Doxycycline-induced swap of endogenous NRF2 for full-length NRF2 in human A549 lung cancer cells: polar metabolites

A549 lung cancer cells depend on constitutively active NRF2, a transcription factor that induces glutamate-cysteine ligase and other genes for glutathione synthesis and NADPH supply. In these cells, doxycycline (48 h) switches on an shRNA against endogenous NRF2 while a shRNA-resistant full-length NRF2 transgene is also expressed, so NRF2 activity is replaced rather than lost. Polar metabolites were compared with the same cells grown without doxycycline.

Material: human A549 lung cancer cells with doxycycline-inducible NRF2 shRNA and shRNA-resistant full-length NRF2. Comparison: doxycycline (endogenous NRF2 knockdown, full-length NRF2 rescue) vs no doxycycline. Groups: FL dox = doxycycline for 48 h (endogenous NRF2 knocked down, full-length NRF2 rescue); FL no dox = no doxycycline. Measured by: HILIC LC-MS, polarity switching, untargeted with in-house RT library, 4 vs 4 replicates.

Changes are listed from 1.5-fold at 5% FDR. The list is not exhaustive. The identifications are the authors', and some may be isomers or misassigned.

Of 234 compounds compared, 33 were higher and 29 lower in “FL dox” than in “FL no dox”.

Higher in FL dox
gamma-Glutamylalanine — 17×, 4/4 agree, q=0.0001
Glu-Cys — 12×, 4/4 agree, q=2e-06
Glu-Thr — 7.4×, 4/4 agree, q=3e-06
NADP+ — 4.9×, 4/4 agree, q=9e-05
Glu-Leu — 3.8×, 4/4 agree, q=5e-05
Phosphoethanolamine — 3.4×, 4/4 agree, q=8e-06
Glu-Gly — 3.1×, 4/4 agree, q=0.02
Glutathione — 2.9×, 4/4 agree, q=1e-07
Fructose 1,6-bisphosphate — 2.8×, 4/4 agree, q=0.0008
CDP-choline — 2.5×, 4/4 agree, q=0.0007
Glycerophosphocholine — 2.3×, 4/4 agree, q=4e-05
Nicotinamide riboside — 2.2×, 4/4 agree, q=0.002
gamma-Glutamylmethionine — 2×, 4/4 agree, q=0.02
GMP — 2×, 4/4 agree, q=0.02
Glu-Glu — 2×, 4/4 agree, q=0.0003
Methylimidazoleacetic acid — 1.9×, 4/4 agree, q=4e-05
Methionine sulfoxide — 1.9×, 4/4 agree, q=7e-05
UDP-N-acetylglucosamine — 1.9×, 4/4 agree, q=0.0001
4-Guanidinobutanoic acid — 1.9×, 4/4 agree, q=4e-05
Xanthosine — 1.9×, 4/4 agree, q=0.001
Leu-His — 1.9×, 4/4 agree, q=0.0008
Crotonic acid — 1.8×, 4/4 agree, q=0.0003
NAD+ — 1.8×, 4/4 agree, q=7e-05
1-Methylxanthine — 1.8×, 4/4 agree, q=0.0004
Glycerol 3-phosphate — 1.8×, 4/4 agree, q=0.001
Taurine — 1.8×, 4/4 agree, q=0.0003
N-Acetyltaurine — 1.8×, 4/4 agree, q=0.008
GABA or Dimethylglycine — 1.7×, 4/4 agree, q=4e-05
Phenyl sulfate — 1.7×, 4/4 agree, q=0.001
Arabitol — 1.7×, 4/4 agree, q=0.0003
Quinic acid — 1.6×, 4/4 agree, q=0.007
Alanine or Sarcosine — 1.6×, 4/4 agree, q=0.0003
Arg-Glu — 1.5×, 4/4 agree, q=0.001

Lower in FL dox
Homocitrulline — 6.1×, 4/4 agree, q=0.0003
Octadecanedioic acid — 3.6×, 4/4 agree, q=0.0004
Ser-Val — 3.3×, 4/4 agree, q=0.02
Guanidoacetic acid — 3×, 4/4 agree, q=0.0001
Dimethylxanthine — 2.9×, 4/4 agree, q=0.001
Hexose — 2.9×, 4/4 agree, q=0.001
Taurodeoxycholic acid or Taurochenodeoxycholic acid — 2.9×, 3/3 agree, q=0.004
Cystathionine — 2.7×, 4/4 agree, q=2e-05
Inosine — 2.6×, 4/4 agree, q=0.002
Kynurenine — 2.5×, 4/4 agree, q=0.001
Erythrose — 2.5×, 4/4 agree, q=0.001
Sapropterin — 2.4×, 4/4 agree, q=0.0002
Acrylic acid or Pyruvaldehyde — 2.4×, 4/4 agree, q=0.002
Kynurenic acid — 2.4×, 4/4 agree, q=0.03
N-Acetylputrescine — 2.4×, 4/4 agree, q=0.0003
Pro-hydroxyPro — 2.3×, 4/4 agree, q=0.0005
Cinnamoylglycine or Indole-3-lactic acid — 2×, 4/4 agree, q=0.005
3-Methylpyruvic acid — 1.9×, 4/4 agree, q=0.02
Leu-Gln — 1.8×, 4/4 agree, q=0.01
Thiamine — 1.6×, 4/4 agree, q=0.002
Phenylacetylglycine — 1.6×, 4/4 agree, q=0.004
IMP — 1.6×, 4/4 agree, q=0.01
1-Pyrroline-5-carboxylic acid — 1.6×, 4/4 agree, q=0.01
Creatinine — 1.6×, 4/4 agree, q=0.01
Glutamine — 1.6×, 4/4 agree, q=0.0003
Phosphonoacetaldehyde — 1.6×, 4/4 agree, q=0.0002
N5-Acetylornithine or N5-Ethylglutamine — 1.5×, 4/4 agree, q=0.001
Phosphocholine — 1.5×, 4/4 agree, q=7e-05
Pseudouridine — 1.5×, 4/4 agree, q=0.01

The strongest rises are in gamma-glutamyl dipeptides and in Glu-Cys, which is likely gamma-glutamylcysteine, the product of glutamate-cysteine ligase, together with glutathione itself. This points to NRF2 activity above the endogenous level after the swap. Cells expressing the luciferase control under doxycycline show little of this pattern, so doxycycline alone does not explain it.